Title: rplS (Large ribosomal subunit protein bL19), Pseudomonas aeruginosa

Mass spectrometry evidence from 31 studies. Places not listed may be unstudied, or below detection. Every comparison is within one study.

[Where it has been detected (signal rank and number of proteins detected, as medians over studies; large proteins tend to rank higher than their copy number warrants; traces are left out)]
- cultured cells (Pseudomonas aeruginosa with Pseudomonas phage WCHPA-P1); rank 41 of 3400 (1 study)
- intracellular in epithelial cells (Pseudomonas aeruginosa with Homo sapiens); rank 46 of 4200 (1 study)
- cultured cells (Pseudomonas aeruginosa with Pseudomonas phage phiKZ); rank 45 of 3000 (2 studies, 12 to 78)
- cultured cells; rank 100 of 2300 (22 studies, middle half 55 to 140)
- pellicle biofilm; rank 660 of 1800 (1 study)

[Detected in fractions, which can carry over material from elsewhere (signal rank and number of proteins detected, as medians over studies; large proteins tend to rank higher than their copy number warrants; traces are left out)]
- cultured cells, membranes; rank 16 of 2000 (2 studies, 6 to 25)
- cultured cells, soluble fraction; rank 21 of 2200 (1 study)
- cultured cells, extracellular vesicles; rank 81 of 1500 (2 studies, 34 to 130)
- cultured cells, polyphosphate granule-enriched pellet; rank 150 of 720 (1 study)
- cultured cells, culture medium; rank 130 of 440 (1 study)
- cultured cells, cell surface; rank 230 of 930 (1 study)

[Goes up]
- nutrient-replete growth vs 48 h nitrogen starvation, in Pseudomonas aeruginosa UCBPP-PA14 cells in MOPS minimal medium: 4.4× (n=4)
- 10 µM D3 vs DMSO, in Pseudomonas aeruginosa PAO1 cells: 1.6× (n=4)

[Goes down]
- 6 h vs 1 h of growth, in Pseudomonas aeruginosa PA14 liquid cultures: 3.8× (n=4)
- 10 h vs 1 h of growth, in Pseudomonas aeruginosa PA14 liquid cultures: 4.3× (n=4)